Title: Homo sapiens A0A384MTY2 (Epididymis secretory sperm binding protein)

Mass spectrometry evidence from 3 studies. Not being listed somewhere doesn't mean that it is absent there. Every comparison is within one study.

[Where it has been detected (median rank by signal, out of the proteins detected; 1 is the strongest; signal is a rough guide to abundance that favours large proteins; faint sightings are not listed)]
- LM2 cells  no. 970 of 7400 (1 study)

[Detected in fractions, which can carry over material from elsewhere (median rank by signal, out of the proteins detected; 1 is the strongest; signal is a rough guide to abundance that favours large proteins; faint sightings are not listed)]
- RPE-1 cells, culture medium  no. 100 of 410 (1 study)

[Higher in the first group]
- interferon gamma (M1 polarisation) vs M-CSF-only control, in surface proteins of human monocyte-derived macrophages differentiated in culture from CD14+ blood monocytes: 1.9-fold (n=2)